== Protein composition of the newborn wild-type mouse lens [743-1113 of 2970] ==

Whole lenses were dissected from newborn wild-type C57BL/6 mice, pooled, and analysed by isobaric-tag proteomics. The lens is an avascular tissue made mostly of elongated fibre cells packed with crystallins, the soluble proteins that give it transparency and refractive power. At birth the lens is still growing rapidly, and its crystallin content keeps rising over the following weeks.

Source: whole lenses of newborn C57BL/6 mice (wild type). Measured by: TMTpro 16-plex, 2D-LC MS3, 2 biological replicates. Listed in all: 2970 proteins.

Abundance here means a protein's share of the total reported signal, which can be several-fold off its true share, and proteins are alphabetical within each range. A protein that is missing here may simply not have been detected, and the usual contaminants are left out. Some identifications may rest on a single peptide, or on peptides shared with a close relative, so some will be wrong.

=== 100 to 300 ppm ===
Amph, Amphiphysin
Cul4a, Cullin-4A
Ddx6, Probable ATP-dependent RNA helicase DDX6
Ergic1, Endoplasmic reticulum-Golgi intermediate compartment protein 1
Fus, RNA-binding protein FUS
Igf2bp1, Insulin-like growth factor 2 mRNA-binding protein 1
Itpa, Inosine triphosphate pyrophosphatase
Maged2, MAGE family member D2
Psmd4, 26S proteasome non-ATPase regulatory subunit 4
Pygb, Glycogen phosphorylase, brain form
Rpl22, Large ribosomal subunit protein eL22
Snrpg, Small nuclear ribonucleoprotein G
Tkfc, Triokinase/FMN cyclase

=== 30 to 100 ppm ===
Abcf1, ATP-binding cassette sub-family F member 1
Acaa1a, 3-ketoacyl-CoA thiolase A, peroxisomal
Acaca, Acetyl-CoA carboxylase 1
Acadm, Medium-chain specific acyl-CoA dehydrogenase, mitochondrial
Acat2, Acetyl-CoA acetyltransferase, cytosolic
Aco1, Cytoplasmic aconitate hydratase
Actn2, Alpha-actinin-2
Actr10, Actin-related protein 10
Adi1, Acireductone dioxygenase
Afdn, Afadin
Akr1e2, 1,5-anhydro-D-fructose reductase
Akt1, RAC-alpha serine/threonine-protein kinase
Aldh2, Aldehyde dehydrogenase, mitochondrial
Alyref, THO complex subunit 4
Ank3, Ankyrin-3
Anp32e, Acidic leucine-rich nuclear phosphoprotein 32 family member E
Anxa3, Annexin A3
Anxa5, Annexin A5
Ap1m1, AP-1 complex subunit mu-1
Ap2a2, AP-2 complex subunit alpha-2
Ap2s1, AP-2 complex subunit sigma
Ap3d1, AP-3 complex subunit delta-1
Api5, Apoptosis inhibitor 5
Apip, Methylthioribulose-1-phosphate dehydratase
Arf1, ADP-ribosylation factor 1
Arf6, ADP-ribosylation factor 6
Arl6, ADP-ribosylation factor-like protein 6
Arpc3, Actin-related protein 2/3 complex subunit 3
Arpc5, Actin-related protein 2/3 complex subunit 5
Atox1, Copper transport protein ATOX1
Atp13a1, Endoplasmic reticulum transmembrane helix translocase
Atp1b3, Sodium/potassium-transporting ATPase subunit beta-3
Atp5mc2, ATP synthase F(0) complex subunit C2, mitochondrial
Atp5mg, ATP synthase F(0) complex subunit g, mitochondrial
Atp6v1h, V-type proton ATPase subunit H
Bag5, BAG family molecular chaperone regulator 5
Bag6, Large proline-rich protein BAG6
Blvra, Biliverdin reductase A
Bola2, BolA-like protein 2
Bzw1, eIF5-mimic protein 2
Calu, Calumenin
Capza2, F-actin-capping protein subunit alpha-2
Cat, Catalase
Cav1, Caveolin-1
Cbx5, Chromobox protein homolog 5
Ccdc25, Coiled-coil domain-containing protein 25
Cdc37, Hsp90 co-chaperone Cdc37
Cfl2, Cofilin-2
Chd4, Chromodomain-helicase-DNA-binding protein 4
Chmp2a, Charged multivesicular body protein 2a
Cisd1, CDGSH iron-sulfur domain-containing protein 1
Cisd2, CDGSH iron-sulfur domain-containing protein 2
Clic1, Chloride intracellular channel protein 1
Clta, Clathrin light chain A
Cmpk1, UMP-CMP kinase
Col18a1, Collagen alpha-1(XVIII) chain
Copg2, Coatomer subunit gamma-2
Coro1b, Coronin-1B
Cox4i1, Cytochrome c oxidase subunit 4 isoform 1, mitochondrial
Crk, Adapter molecule crk
Cryzl1, Quinone oxidoreductase-like protein 1
Csnk2a2, Casein kinase II subunit alpha'
Csnk2b, Casein kinase II subunit beta
Cstb, Cystatin-B
Ctps1, CTP synthase 1
Ctsz, Cathepsin Z
Cul2, Cullin-2
Cxadr, Coxsackievirus and adenovirus receptor homolog
Cyc1, Cytochrome c1, heme protein, mitochondrial
Cycs, Cytochrome c, somatic
Cyfip2, Cytoplasmic FMR1-interacting protein 2
Dbi, Acyl-CoA-binding protein
Dcakd, Dephospho-CoA kinase domain-containing protein
Dctn3, Dynactin subunit 3
Ddost, Dolichyl-diphosphooligosaccharide--protein glycosyltransferase 48 kDa subunit
Ddt, D-dopachrome decarboxylase
Decr1, 2,4-dienoyl-CoA reductase [(3E)-enoyl-CoA-producing], mitochondrial
Dek, Protein DEK
Dhx15, ATP-dependent RNA helicase DHX15
Dhx29, ATP-dependent RNA helicase DHX29
Dis3l2, DIS3-like exonuclease 2
Dnajb1, DnaJ homolog subfamily B member 1
Dnajb11, DnaJ homolog subfamily B member 11
Dnm2, Dynamin-2
Dock5, Dedicator of cytokinesis protein 5
Dpp8, Dipeptidyl peptidase 8
Dpysl3, Dihydropyrimidinase-related protein 3
Drg1, Developmentally-regulated GTP-binding protein 1
Drg2, Developmentally-regulated GTP-binding protein 2
Dync1i2, Cytoplasmic dynein 1 intermediate chain 2
Dynll2, Dynein light chain 2, cytoplasmic
Edf1, Endothelial differentiation-related factor 1
Eif2b1, Translation initiation factor eIF2B subunit alpha
Eif3f, Eukaryotic translation initiation factor 3 subunit F
Eif4g3, Eukaryotic translation initiation factor 4 gamma 3
Eloc, Elongin-C
Emc8, ER membrane protein complex subunit 8
Ensa, Alpha-endosulfine
Epha2, Ephrin type-A receptor 2
Ephx2, Bifunctional epoxide hydrolase 2
Erh, Enhancer of rudimentary homolog
Erlin2, Erlin-2
Erp44, Endoplasmic reticulum resident protein 44
Fbn2, Fibrillin-2
Fermt2, Fermitin family homolog 2
Fhl1, Four and a half LIM domains protein 1
Fkbp9, Peptidyl-prolyl cis-trans isomerase FKBP9
Flot2, Flotillin-2
Fn1, Fibronectin
Galk1, Galactokinase
Galnt2, Polypeptide N-acetylgalactosaminyltransferase 2
Gamt, Guanidinoacetate N-methyltransferase
Gatd3, Glutamine amidotransferase-like class 1 domain-containing protein 3, mitochondrial
Gclm, Glutamate--cysteine ligase regulatory subunit
Gfpt1, Glutamine--fructose-6-phosphate aminotransferase [isomerizing] 1
Gipc1, PDZ domain-containing protein GIPC1
Gja3, Gap junction alpha-3 protein
Glud1, Glutamate dehydrogenase 1, mitochondrial
Gmfb, Glia maturation factor beta
Gnas, Guanine nucleotide-binding protein G(s) subunit alpha isoforms XLas
Gnl1, Guanine nucleotide-binding protein-like 1
Got1, Aspartate aminotransferase, cytoplasmic
Gpd1l, Glycerol-3-phosphate dehydrogenase 1-like protein
Gpx1, Glutathione peroxidase 1
Gpx4, Phospholipid hydroperoxide glutathione peroxidase GPX4
Grb2, Growth factor receptor-bound protein 2
Grhpr, Glyoxylate reductase/hydroxypyruvate reductase
Gsk3b, Glycogen synthase kinase-3 beta
Gtf2i, General transcription factor II-I
Gtpbp1, GTP-binding protein 1
Gyg1, Glycogenin-1
H1f10, H1.10 linker histone
H2ac4, Histone H2A type 1-B
H2ax, Histone H2AX
Hadhb, Trifunctional enzyme subunit beta, mitochondrial
Hdhd2, Haloacid dehalogenase-like hydrolase domain-containing protein 2
Hk2, Hexokinase-2
Hm13, Signal peptide peptidase
Hmgcs1, Hydroxymethylglutaryl-CoA synthase, cytoplasmic
Hnrnpab, Heterogeneous nuclear ribonucleoprotein A/B
Hnrnpdl, Heterogeneous nuclear ribonucleoprotein D-like
Hp1bp3, Heterochromatin protein 1-binding protein 3
Hprt1, Hypoxanthine-guanine phosphoribosyltransferase
Hsd17b10, 3-hydroxyacyl-CoA dehydrogenase type-2
Hsd17b4, Peroxisomal multifunctional enzyme type 2
Hspbp1, Hsp70-binding protein 1
Huwe1, E3 ubiquitin-protein ligase HUWE1
Idh3a, Isocitrate dehydrogenase [NAD] subunit alpha, mitochondrial
Igbp1, Immunoglobulin-binding protein 1
Igf2bp2, Insulin-like growth factor 2 mRNA-binding protein 2
Igf2bp3, Insulin-like growth factor 2 mRNA-binding protein 3
Igfbp7, Insulin-like growth factor-binding protein 7
Ilf3, Interleukin enhancer-binding factor 3
Ilk, Scaffold protein ILK
Impa1, Inositol monophosphatase 1
Ipo8, Importin-8
Itga6, Integrin alpha-6
Ivns1abp, Influenza virus NS1A-binding protein homolog
Jpt2, Jupiter microtubule associated homolog 2
Khdrbs1, KH domain-containing, RNA-binding, signal transduction-associated protein 1
Khsrp, Far upstream element-binding protein 2
Kif5c, Kinesin heavy chain isoform 5C
Kpna4, Importin subunit alpha-3
Ktn1, Kinectin
Lama1, Laminin subunit alpha-1
Larp1, La-related protein 1
Lasp1, LIM and SH3 domain protein 1
Ldhb, L-lactate dehydrogenase B chain
Lgsn, Lengsin
Lims1, LIM and senescent cell antigen-like-containing domain protein 1
Lmna, Prelamin-A/C
Lrrc47, Leucine-rich repeat-containing protein 47
Lsm4, U6 snRNA-associated Sm-like protein LSm4
Maged1, Melanoma-associated antigen D1
Magoh, Protein mago nashi homolog
Manf, Mesencephalic astrocyte-derived neurotrophic factor
Map2k1, Dual specificity mitogen-activated protein kinase kinase 1
Map2k2, Dual specificity mitogen-activated protein kinase kinase 2
Mapk3, Mitogen-activated protein kinase 3
Marcks, Myristoylated alanine-rich C-kinase substrate
Me1, NADP-dependent malic enzyme
Mettl26, Methyltransferase-like 26
Mgarp, Protein MGARP
Mlec, Malectin
Mocs2, Molybdopterin synthase catalytic subunit
Mpst, 3-mercaptopyruvate sulfurtransferase
Mtco2, Cytochrome c oxidase subunit 2
Mthfd1, C-1-tetrahydrofolate synthase, cytoplasmic
Mtor, Serine/threonine-protein kinase mTOR
Mydgf, Myeloid-derived growth factor
Myef2, Myelin expression factor 2
Naxd, ATP-dependent (S)-NAD(P)H-hydrate dehydratase
Ndufa13, NADH dehydrogenase [ubiquinone] 1 alpha subcomplex subunit 13
Ndufa9, NADH dehydrogenase [ubiquinone] 1 alpha subcomplex subunit 9, mitochondrial
Ndufb5, NADH dehydrogenase [ubiquinone] 1 beta subcomplex subunit 5, mitochondrial
Ndufc2, NADH dehydrogenase [ubiquinone] 1 subunit C2
Ndufs2, NADH dehydrogenase [ubiquinone] iron-sulfur protein 2, mitochondrial
Ndufs6, NADH dehydrogenase [ubiquinone] iron-sulfur protein 6, mitochondrial
Ndufs7, NADH dehydrogenase [ubiquinone] iron-sulfur protein 7, mitochondrial
Nedd8, Ubiquitin-like protein NEDD8
Nek7, Serine/threonine-protein kinase Nek7
Nipsnap2, Protein NipSnap homolog 2
Nisch, Nischarin
Nit2, Omega-amidase NIT2
Nnt, NAD(P) transhydrogenase, mitochondrial
Nomo1, BOS complex subunit NOMO1
Nop56, Nucleolar protein 56
Nsun2, RNA cytosine C(5)-methyltransferase NSUN2
Nudt16l1, Tudor-interacting repair regulator protein
Nudt21, Cleavage and polyadenylation specificity factor subunit 5
Nup205, Nucleoporin 205
Nup93, Nuclear pore complex protein Nup93
Nutf2, Nuclear transport factor 2
Nxn, Nucleoredoxin
Oat, Ornithine aminotransferase, mitochondrial
Pacsin3, Protein kinase C and casein kinase II substrate protein 3
Parp1, Poly [ADP-ribose] polymerase 1
Pcyox1, Prenylcysteine oxidase 1
Pdap1, 28 kDa heat- and acid-stable phosphoprotein
Pdcd5, Programmed cell death protein 5
Pdhb, Pyruvate dehydrogenase E1 component subunit beta, mitochondrial
Pdlim5, PDZ and LIM domain protein 5
Pelo, Protein pelota homolog
Pepd, Xaa-Pro dipeptidase
Pfdn2, Prefoldin subunit 2
Pgrmc1, Membrane-associated progesterone receptor component 1
Phpt1, 14 kDa phosphohistidine phosphatase
Pin1, Peptidyl-prolyl cis-trans isomerase NIMA-interacting 1
Pip5kl1, Phosphatidylinositol 4-phosphate 5-kinase-like protein 1
Pla2g7, Platelet-activating factor acetylhydrolase
Pls3, Plastin-3
Plxna1, Plexin-A1
Pmpca, Mitochondrial-processing peptidase subunit alpha
Pnp, Purine nucleoside phosphorylase
Por, NADPH--cytochrome P450 reductase
Ppm1f, Protein phosphatase 1F
Ppme1, Protein phosphatase methylesterase 1
Ppp1ca, Serine/threonine-protein phosphatase PP1-alpha catalytic subunit
Ppp1r7, Protein phosphatase 1 regulatory subunit 7
Ppp2ca, Serine/threonine-protein phosphatase 2A catalytic subunit alpha isoform
Ppp2r2a, Serine/threonine-protein phosphatase 2A 55 kDa regulatory subunit B alpha isoform
Ppp5c, Serine/threonine-protein phosphatase 5
Ppp6c, Serine/threonine-protein phosphatase 6 catalytic subunit
Prdx3, Thioredoxin-dependent peroxide reductase, mitochondrial
Prdx4, Peroxiredoxin-4
Prkaca, cAMP-dependent protein kinase catalytic subunit alpha
Prpf19, Pre-mRNA-processing factor 19
Psmb4, Proteasome subunit beta type-4
Psmb6, Proteasome subunit beta type-6
Psmd9, 26S proteasome non-ATPase regulatory subunit 9
Ptpa, Serine/threonine-protein phosphatase 2A activator
Ptpn11, Tyrosine-protein phosphatase non-receptor type 11
Puf60, Poly(U)-binding-splicing factor PUF60
Pycr2, Pyrroline-5-carboxylate reductase 2
Q91V76, Ester hydrolase C11orf54 homolog
Qdpr, Dihydropteridine reductase
QNG1, Queuosine 5'-phosphate N-glycosylase/hydrolase
Rab5a, Ras-related protein Rab-5A
Rab5c, Ras-related protein Rab-5C
Rai14, Ankycorbin
Raly, RNA-binding protein Raly
Rangap1, Ran GTPase-activating protein 1
Rap1b, Ras-related protein Rap-1b
Rap1gds1, Rap1 GTPase-GDP dissociation stimulator 1
Rbm24, RNA-binding protein 24
Rbm3, RNA-binding protein 3
Rbm39, RNA-binding protein 39
Rcc2, Protein RCC2
Rexo2, Oligoribonuclease, mitochondrial
Rida, 2-iminobutanoate/2-iminopropanoate deaminase
Rpl35, Large ribosomal subunit protein uL29
Rplp1, Large ribosomal subunit protein P1
Rps26, Small ribosomal subunit protein eS26
Rps28, Small ribosomal subunit protein eS28
Rufy3, Protein RUFY3
Sar1b, Small COPII coat GTPase SAR1B
Scamp3, Secretory carrier-associated membrane protein 3
Scfd1, Sec1 family domain-containing protein 1
Sdhb, Succinate dehydrogenase [ubiquinone] iron-sulfur subunit, mitochondrial
Sec23a, Protein transport protein Sec23A
Sec61a1, Protein transport protein Sec61 subunit alpha isoform 1
Septin8, Septin-8
Septin9, Septin-9
Setd3, Actin-histidine N-methyltransferase
Sf3a1, Splicing factor 3A subunit 1
Sf3b1, Splicing factor 3B subunit 1
Sfrp1, Secreted frizzled-related protein 1
Sgta, Small glutamine-rich tetratricopeptide repeat-containing protein alpha
Sh3glb1, Endophilin-B1
Sh3glb2, Endophilin-B2
Shc1, SHC-transforming protein 1
Skp1, S-phase kinase-associated protein 1
Slc25a11, Mitochondrial 2-oxoglutarate/malate carrier protein
Slc2a1, Solute carrier family 2, facilitated glucose transporter member 1
Slc7a5, Large neutral amino acids transporter small subunit 1
Smarcc1, SWI/SNF complex subunit SMARCC1
Smc1a, Structural maintenance of chromosomes protein 1A
Smco3, Single-pass membrane and coiled-coil domain-containing protein 3
Sms, Spermine synthase
Snrnp70, U1 small nuclear ribonucleoprotein 70 kDa
Snrpb, Small nuclear ribonucleoprotein-associated protein B
Snta1, Alpha-1-syntrophin
Snx18, Sorting nexin-18
Spart, Spartin
Spr, Sepiapterin reductase
Sri, Sorcin
Srm, Spermidine synthase
Srp54, Signal recognition particle subunit SRP54
Srsf6, Serine/arginine-rich splicing factor 6
Stk39, STE20/SPS1-related proline-alanine-rich protein kinase
Stt3b, Dolichyl-diphosphooligosaccharide--protein glycosyltransferase subunit STT3B
Stub1, E3 ubiquitin-protein ligase CHIP
Sucla2, Succinate--CoA ligase [ADP-forming] subunit beta, mitochondrial
Sugt1, Protein SGT1 homolog
Supt5h, Transcription elongation factor SPT5
Tfg, TFG protein
Tmed10, Transmembrane emp24 domain-containing protein 10
Tmed7, Transmembrane p24 trafficking protein 7
Tmod1, Tropomodulin-1
Tmx3, Protein disulfide-isomerase TMX3
Tnpo1, Transportin-1
Tnpo2, Transportin-2
Tom1, Target of Myb1 membrane trafficking protein
Tomm40, Mitochondrial import receptor subunit TOM40 homolog
Tpd52, Tumor protein D52
Tpm1, Tropomyosin alpha-1 chain
Tpm4, Tropomyosin alpha-4 chain
Tpr, Nucleoprotein TPR
Trappc3, Trafficking protein particle complex subunit 3
Tsg101, Tumor susceptibility gene 101 protein
Tsnax, Translin-associated protein X
Tubb3, Tubulin beta-3 chain
Twf1, Twinfilin-1
Txndc5, Thioredoxin domain-containing protein 5
Txnrd1, Thioredoxin reductase 1, cytoplasmic
Uba3, NEDD8-activating enzyme E1 catalytic subunit
Uba6, Ubiquitin-like modifier-activating enzyme 6
Ube2i, SUMO-conjugating enzyme UBC9
Ubfd1, Ubiquitin domain-containing protein UBFD1
Ubl4a, Ubiquitin-like protein 4A
Uchl3, Ubiquitin carboxyl-terminal hydrolase isozyme L3
Uchl5, Ubiquitin carboxyl-terminal hydrolase isozyme L5
Ufc1, Ubiquitin-fold modifier-conjugating enzyme 1
Ufsp2, Ufm1-specific protease 2
Umps, Uridine 5'-monophosphate synthase
Uqcrb, Cytochrome b-c1 complex subunit 7
Usp14, Ubiquitin carboxyl-terminal hydrolase 14
Usp4, Ubiquitin carboxyl-terminal hydrolase 4
Usp47, Ubiquitin carboxyl-terminal hydrolase 47
Vbp1, Prefoldin subunit 3
Vit, Vitrin
Wbp2, WW domain-binding protein 2
Wdr77, Methylosome protein WDR77
Wipi2, WD repeat domain phosphoinositide-interacting protein 2
Xpnpep1, Xaa-Pro aminopeptidase 1
Xpot, Exportin-T
Ybx1, Y-box-binding protein 1
Ywhab, 14-3-3 protein beta/alpha